== Aedes aegypti Small ribosomal subunit protein RACK1 (5580329) ==

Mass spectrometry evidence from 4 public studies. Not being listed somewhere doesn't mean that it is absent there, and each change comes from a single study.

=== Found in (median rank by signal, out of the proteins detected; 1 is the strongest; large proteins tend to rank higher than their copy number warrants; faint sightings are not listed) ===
- midgut	#50 of 2900 (1 study)
- Aag-2 cells	#110 of 1400 (1 study)
- embryo (Aedes aegypti with Wolbachia pipientis)	#98 of 1000 (1 study)
- Aag-2 cells (Aedes aegypti with Chikungunya virus)	#110 of 1300 (1 study)
- testis (Aedes aegypti with Wolbachia pipientis)	#190 of 2400 (1 study)
- larva	#200 of 860 (1 study)
- adult female	#280 of 450 (1 study)